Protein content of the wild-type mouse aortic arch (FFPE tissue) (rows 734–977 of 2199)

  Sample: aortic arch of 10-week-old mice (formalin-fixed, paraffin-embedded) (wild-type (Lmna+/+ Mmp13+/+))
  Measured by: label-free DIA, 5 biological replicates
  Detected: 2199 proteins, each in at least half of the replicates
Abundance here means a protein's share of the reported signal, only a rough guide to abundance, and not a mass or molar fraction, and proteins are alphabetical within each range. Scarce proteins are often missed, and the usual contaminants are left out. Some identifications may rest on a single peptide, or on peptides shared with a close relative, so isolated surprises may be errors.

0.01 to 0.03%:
gene	description
Abce1	ATP-binding cassette sub-family E member 1
Acadsb	Short/branched chain specific acyl-CoA dehydrogenase, mitochondrial
Acat2	Acetyl-CoA acetyltransferase, cytosolic
Acr	Acrosin
Ahcy	Adenosylhomocysteinase
Akr1a1	Aldo-keto reductase family 1 member A1
Akt2	RAC-beta serine/threonine-protein kinase
Anxa4	Annexin A4
Ap2b1	AP-2 complex subunit beta
Ap2s1	AP-2 complex subunit sigma
Arhgap1	Rho GTPase-activating protein 1
Arhgap42	Rho GTPase-activating protein 42
Arl6ip5	PRA1 family protein 3
Atox1	Copper transport protein ATOX1
Atp2b4	Plasma membrane calcium-transporting ATPase 4
Banf1	Barrier-to-autointegration factor
Blmh	Bleomycin hydrolase
Blvrb	Flavin reductase (NADPH)
Ca2	Carbonic anhydrase 2
Camk2b	Calcium/calmodulin-dependent protein kinase type II subunit beta
Capg	Macrophage-capping protein
Cast	Calpastatin
Cbr1	Carbonyl reductase [NADPH] 1
Ccdc83	Coiled-coil domain-containing protein 83
Ccdc88a	Girdin
Cct4	T-complex protein 1 subunit delta
Cct5	T-complex protein 1 subunit epsilon
Chic2	Cysteine-rich hydrophobic domain-containing protein 2
Clta	Clathrin light chain A
Cndp2	Cytosolic non-specific dipeptidase
Coro1b	Coronin-1B
Ctsz	Cathepsin Z
Cttnbp2	Cortactin-binding protein 2
Cyb5a	Cytochrome b5
Dbi	Acyl-CoA-binding protein
Dbnl	Drebrin-like protein
Dbt	Lipoamide acyltransferase component of branched-chain alpha-keto acid dehydrogenase complex, mitochondrial
Ddah2	Putative hydrolase DDAH2
Ddx39b	Spliceosome RNA helicase Ddx39b
Ddx3x	ATP-dependent RNA helicase DDX3X
Ddx5	Probable ATP-dependent RNA helicase DDX5
Dusp3	Dual specificity protein phosphatase 3
Efhd2	EF-hand domain-containing protein D2
Ehd1	EH domain-containing protein 1
Eif2s1	Eukaryotic translation initiation factor 2 subunit 1
Eif4g1	Eukaryotic translation initiation factor 4 gamma 1
Elob	Elongin-B
Entpd1	Ectonucleoside triphosphate diphosphohydrolase 1
Epb41l2	Band 4.1-like protein 2
Esyt2	Extended synaptotagmin-2
Etfdh	Electron transfer flavoprotein-ubiquinone oxidoreductase, mitochondrial
Fabp5	Fatty acid-binding protein 5
Fhl3	Four and a half LIM domains protein 3
Filip1l	Filamin A-interacting protein 1-like
Fkbp9	Peptidyl-prolyl cis-trans isomerase FKBP9
Flot1	Flotillin-1
Gclm	Glutamate--cysteine ligase regulatory subunit
Gdi1	Rab GDP dissociation inhibitor alpha
Gna11	Guanine nucleotide-binding protein subunit alpha-11
Gnai2	Guanine nucleotide-binding protein G(i) subunit alpha-2
Grpel1	GrpE protein homolog 1, mitochondrial
Hdgfl3	Hepatoma-derived growth factor-related protein 3
Hdlbp	Vigilin
Hnrnpul2	Heterogeneous nuclear ribonucleoprotein U-like protein 2
Hspa1b/Hspa1a	Heat shock 70 kDa protein 1B
Hspa4	Heat shock 70 kDa protein 4
Htra1	Serine protease HTRA1
Iars2	Isoleucine--tRNA ligase, mitochondrial
Ighm	Immunoglobulin heavy constant mu
Kank2	KN motif and ankyrin repeat domain-containing protein 2
Kcnk4	Potassium channel subfamily K member 4
Lama4	Laminin subunit alpha-4
Lman1	Protein ERGIC-53
Lrrc17	Leucine-rich repeat-containing protein 17
Lypla1	Acyl-protein thioesterase 1
Maob	Amine oxidase [flavin-containing] B
Map1a	Microtubule-associated protein 1A
Map3k10	Mitogen-activated protein kinase kinase kinase 10
Map7d1	MAP7 domain-containing protein 1
Mapk3	Mitogen-activated protein kinase 3
Mmp2	72 kDa type IV collagenase
Msra	Mitochondrial peptide methionine sulfoxide reductase
Msrb3	Methionine-R-sulfoxide reductase B3, mitochondrial
Mtarc2	Mitochondrial amidoxime reducing component 2
Myadm	Myeloid-associated differentiation marker
Myh1	Myosin-1
Myl4	Myosin light chain 4
Ndufa2	NADH dehydrogenase [ubiquinone] 1 alpha subcomplex subunit 2
Ndufa4	Cytochrome c oxidase subunit NDUFA4
Ndufa8	NADH dehydrogenase [ubiquinone] 1 alpha subcomplex subunit 8
Ndufa9	NADH dehydrogenase [ubiquinone] 1 alpha subcomplex subunit 9, mitochondrial
Ndufb3	NADH dehydrogenase [ubiquinone] 1 beta subcomplex subunit 3
Ndufc2	NADH dehydrogenase [ubiquinone] 1 subunit C2
Ndufv1	NADH dehydrogenase [ubiquinone] flavoprotein 1, mitochondrial
Ndufv2	NADH dehydrogenase [ubiquinone] flavoprotein 2, mitochondrial
Nedd8	Ubiquitin-like protein NEDD8
Npm1	Nucleophosmin
Nptn	Neuroplastin
Nudc	Nuclear migration protein nudC
Pa2g4	Proliferation-associated protein 2G4
Pacsin2	Protein kinase C and casein kinase substrate in neurons protein 2
Pcbp2	Poly(rC)-binding protein 2
Pcca	Propionyl-CoA carboxylase alpha chain, mitochondrial
Pccb	Propionyl-CoA carboxylase beta chain, mitochondrial
Pcmt1	Protein-L-isoaspartate(D-aspartate) O-methyltransferase
Pde3a	cGMP-inhibited 3',5'-cyclic phosphodiesterase 3A
Pdia6	Protein disulfide-isomerase A6
Pias4	E3 SUMO-protein ligase PIAS4
Picalm	Phosphatidylinositol-binding clathrin assembly protein
Pmpcb	Mitochondrial-processing peptidase subunit beta
Prdm16	Histone-lysine N-methyltransferase PRDM16
Prdx3	Thioredoxin-dependent peroxide reductase, mitochondrial
Prkaa1	5'-AMP-activated protein kinase catalytic subunit alpha-1
Prkaca	cAMP-dependent protein kinase catalytic subunit alpha
Psmb1	Proteasome subunit beta type-1
Psmb5	Proteasome subunit beta type-5
Psmc1	26S proteasome regulatory subunit 4
Psmc2	26S proteasome regulatory subunit 7
Psmd4	26S proteasome non-ATPase regulatory subunit 4
Ptpa	Serine/threonine-protein phosphatase 2A activator
Pxn	Paxillin
Qdpr	Dihydropteridine reductase
Rab2a	Ras-related protein Rab-2A
Rasal1	RasGAP-activating-like protein 1
Rbmx	RNA-binding motif protein, X chromosome
Rbpms	RNA-binding protein with multiple splicing
Rexo2	Oligoribonuclease, mitochondrial
Rhoa	Transforming protein RhoA
Rpl13a	Large ribosomal subunit protein uL13
Rpl29	Large ribosomal subunit protein eL29
Rpl32	Large ribosomal subunit protein eL32
Rpl36a	Large ribosomal subunit protein eL42
Rpl5	Large ribosomal subunit protein uL18
Rpl9	Large ribosomal subunit protein uL6
Rps12	Small ribosomal subunit protein eS12
Rps20	Small ribosomal subunit protein uS10
Rps27	Small ribosomal subunit protein eS27
Rps7	Small ribosomal subunit protein eS7
Ruvbl1	RuvB-like 1
Sarnp	SAP domain-containing ribonucleoprotein
Sec23a	Protein transport protein Sec23A
Sec61b	Protein transport protein Sec61 subunit beta
Septin8	Septin-8
Sgcg	Gamma-sarcoglycan
Slc25a24	Mitochondrial adenyl nucleotide antiporter SLC25A24
Slc4a1	Band 3 anion transport protein
Snd1	Staphylococcal nuclease domain-containing protein 1
Snta1	Alpha-1-syntrophin
Sord	Sorbitol dehydrogenase
Spta1	Spectrin alpha chain, erythrocytic 1
Srsf1	Serine/arginine-rich splicing factor 1
Srsf4	Serine/arginine-rich splicing factor 4
Srsf7	Serine/arginine-rich splicing factor 7
Suclg2	Succinate--CoA ligase [GDP-forming] subunit beta, mitochondrial
Sulf1	Extracellular sulfatase Sulf-1
Sult1e1	Sulfotransferase 1E1
Syncrip	Heterogeneous nuclear ribonucleoprotein Q
Tbca	Tubulin-specific chaperone A
Tf	Serotransferrin
Tppp3	Tubulin polymerization-promoting protein family member 3
Tubb4a	Tubulin beta-4A chain
Txndc17	Thioredoxin domain-containing protein 17
Txnrd1	Thioredoxin reductase 1, cytoplasmic
Uggt1	UDP-glucose:glycoprotein glucosyltransferase 1
Ugp2	UTP--glucose-1-phosphate uridylyltransferase
Upp2	Uridine phosphorylase 2
Vps26a	Vacuolar protein sorting-associated protein 26A
Vtn	Vitronectin

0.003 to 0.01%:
gene	protein name
Acot11	Acyl-coenzyme A thioesterase 11
Adh1	Alcohol dehydrogenase 1
Anpep	Aminopeptidase N
Apoe	Apolipoprotein E
Apool	MICOS complex subunit Mic27
Arfgef2	Brefeldin A-inhibited guanine nucleotide-exchange protein 2
Arhgef25	Rho guanine nucleotide exchange factor 25
Ass1	Argininosuccinate synthase
Atxn2l	Ataxin-2-like protein
B2m	Beta-2-microglobulin
Bag3	BAG family molecular chaperone regulator 3
Bcat2	Branched-chain-amino-acid aminotransferase, mitochondrial
Blvra	Biliverdin reductase A
Camk2a	Calcium/calmodulin-dependent protein kinase type II subunit alpha
Camk2d	Calcium/calmodulin-dependent protein kinase type II subunit delta
Cfh	Complement factor H
Cltb	Clathrin light chain B
Cma1	Chymase
Crk	Adapter molecule crk
Csad	Cysteine sulfinic acid decarboxylase
Cst3	Cystatin-C
Cyfip1	Cytoplasmic FMR1-interacting protein 1
Dnm2	Dynamin-2
Dnpep	Aspartyl aminopeptidase
Dtna	Dystrobrevin alpha
Ech1	Delta(3,5)-Delta(2,4)-dienoyl-CoA isomerase, mitochondrial
Ecm1	Extracellular matrix protein 1
Eif4a2	Eukaryotic initiation factor 4A-II
Eno3	Beta-enolase
Eprs1	Bifunctional glutamate/proline--tRNA ligase
Glo1	Lactoylglutathione lyase
Hars1	Histidine--tRNA ligase, cytoplasmic
Hsdl2	Hydroxysteroid dehydrogenase-like protein 2
Idh1	Isocitrate dehydrogenase [NADP] cytoplasmic
Igsf8	Immunoglobulin superfamily member 8
Impa1	Inositol monophosphatase 1
Itgav	Integrin alpha-V
Itpr1	Inositol 1,4,5-trisphosphate-gated calcium channel ITPR1
Lipe	Hormone-sensitive lipase
Lrp1	Prolow-density lipoprotein receptor-related protein 1
Mthfd1	C-1-tetrahydrofolate synthase, cytoplasmic
Mtpn	Myotrophin
Myof	Myoferlin
Naca	Nascent polypeptide-associated complex subunit alpha, muscle-specific form
Ndufb4	NADH dehydrogenase [ubiquinone] 1 beta subcomplex subunit 4
Ndufs5	NADH dehydrogenase [ubiquinone] iron-sulfur protein 5
Ndufv3	NADH dehydrogenase [ubiquinone] flavoprotein 3, mitochondrial
Nipsnap2	Protein NipSnap homolog 2
Plin1	Perilipin-1
Pon3	Serum paraoxonase/lactonase 3
Por	NADPH--cytochrome P450 reductase
Ppa1	Inorganic pyrophosphatase
Ppp1r12c	Protein phosphatase 1 regulatory subunit 12C
Psap	Prosaposin
Psma5	Proteasome subunit alpha type-5
Psma7	Proteasome subunit alpha type-7
Psmc4	26S proteasome regulatory subunit 6B
Psmd11	26S proteasome non-ATPase regulatory subunit 11
Psmd3	26S proteasome non-ATPase regulatory subunit 3
Rab14	Ras-related protein Rab-14
Rars1	Arginine--tRNA ligase, cytoplasmic
Rnf103	E3 ubiquitin-protein ligase RNF103
Rock1	Rho-associated protein kinase 1
Rps10	Small ribosomal subunit protein eS10
Rps5	Small ribosomal subunit protein uS7
Sel1l3	Protein sel-1 homolog 3
Serpine1	Plasminogen activator inhibitor 1
Slc25a1	Tricarboxylate transport protein, mitochondrial
Sntb1	Beta-1-syntrophin
Srp54	Signal recognition particle subunit SRP54
Stom	Stomatin
Tpd52l2	Tumor protein D54
Trim28	Transcription intermediary factor 1-beta
Vapb	Vesicle-associated membrane protein-associated protein B
Vdac1	Non-selective voltage-gated ion channel VDAC1
Vps35	Vacuolar protein sorting-associated protein 35